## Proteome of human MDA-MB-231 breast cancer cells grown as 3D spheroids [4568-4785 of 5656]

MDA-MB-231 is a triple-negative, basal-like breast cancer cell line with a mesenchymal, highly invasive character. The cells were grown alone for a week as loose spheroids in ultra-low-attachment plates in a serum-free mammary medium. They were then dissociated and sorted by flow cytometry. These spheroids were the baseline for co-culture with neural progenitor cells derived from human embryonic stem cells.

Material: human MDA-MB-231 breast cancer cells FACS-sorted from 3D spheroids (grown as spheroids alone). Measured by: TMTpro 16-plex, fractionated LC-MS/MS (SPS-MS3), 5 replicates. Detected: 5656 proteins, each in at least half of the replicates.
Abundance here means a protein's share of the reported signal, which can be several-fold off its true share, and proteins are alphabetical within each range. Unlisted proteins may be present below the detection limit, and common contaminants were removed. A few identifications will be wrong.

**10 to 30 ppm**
A0A087WXX3
ACYP2
ADGRL2
AGAP1
ARHGEF40
ARL14EP
ARL6
ATAD2B
ATG101
ATPAF2
ATXN7L3B
B3GLCT
BARGIN
BLOC1S1
CACNA2D1
CASP2
CCDC117
CCDC91
CCN2
CCNA2
CDC20
CDCA2
CDK19
CDR2L
CENPC
CEP152
CLEC2A
CLK4
CLPTM1
CMTM6
COA3
CPE
CPNE2
CPPED1
CYB5B
CYC1
DBNDD1
DCAF16
DENND1A
DMXL2
DNAJB12
DNAJB6
DNAL4
DPH1
E2F4
ECSIT
EPC1
ERI3
EZH2
FAM76A
FAM98C
FBN1
FBXO11
FBXO21
FBXO28
FBXO42
FBXW11
FBXW5
FEM1B
FIBP
FTSJ1
GAB1
GALK2
GAS2L1
GCFC2
GDPD3
GPCPD1
GRHL2
GRK6
GTF2E1
HACE1
HDAC6
HERC5
HPS3
HPS5
HTRA1
IFT46
INPP5K
INTS11
ITGA1
ITGB5
KANSL2
KAT6A
KAZN
KDM5B
KIAA0513
KIDINS220
KMT2D
LACTB2
LAMTOR3
LATS1
LBR
LHPP
LOXL2
LSM8
M6PR
MAFF
MAGEB10
MAP3K2
MAP7D3
MED20
MED27
METTL17
METTL5
MEX3A
MISP3
MKRN2
MOB3A
MORC4
MRPL20
MSRA
MTMR9
MYO9A
NARF
NAXD
NCAM2
NDUFAF1
NEBL
NEURL4
NFRKB
NFYA
NLRP1
NOL4
NRXN2
NUDT12
OBI1
OSGEPL1
OSMR
PABIR1
PAM
PAN2
PARP9
PCMTD1
PCOLCE
PEX19
PHACTR2
PI4KB
PIAS3
PITHD1
PKP4
POLA2
POLE
POLE4
POLI
PRKAB1
PRKCZ
PRMT7
PROCR
PRXL2C
PSAP
PSMG4
PTRHD1
RAB31
RAB33B
RAB43
RAB9A
RARS2
RBPMS
RC3H1
RDH11
RFX5
RNF167
RPL37A
RUSF1
RYBP
SAMD4A
SASH1
SEMA7A
SERPINA5
SH2B1
SH3BP5
SHROOM1
SIRT1
SLC4A2
SLC4A7
SLC7A6
SMARCD3
SNAP23
SNX11
SNX21
SPAST
SPG11
STEAP3
STIM1
STK32C
STK38L
SULF2
SUN1
SUPT20H
SYDE1
SYNE1
TADA1
TAF9B
TASOR2
TBX2
TEAD3
TESK2
TFB2M
TGFB1
THNSL1
THUMPD2
THY1
TINF2
TMEM167A
TMEM87A
TOMM20
TONSL
TRAF7
TRMT13
TYK2
UBAC1
UBE2L6
UBL7
USF2
YIPF3
YIPF5
ZNF316
ZNF639